# Macaca fascicularis LRP1 – LDL receptor related protein 1 [A0A2K5X4Q3]

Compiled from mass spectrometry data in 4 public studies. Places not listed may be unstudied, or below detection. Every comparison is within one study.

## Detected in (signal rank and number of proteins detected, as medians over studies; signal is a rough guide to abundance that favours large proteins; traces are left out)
  cerebral cortex; #560 of 5300 (1 study)
  spinal cord; #820 of 5200 (1 study)
  cerebrospinal fluid; #390 of 640 (1 study)
  liver; #1100 of 4300 (1 study)

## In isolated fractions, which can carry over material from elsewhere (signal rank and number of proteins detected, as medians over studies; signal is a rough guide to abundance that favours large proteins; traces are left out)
  cerebral cortex, synaptosomes; #840 of 7900 (1 study)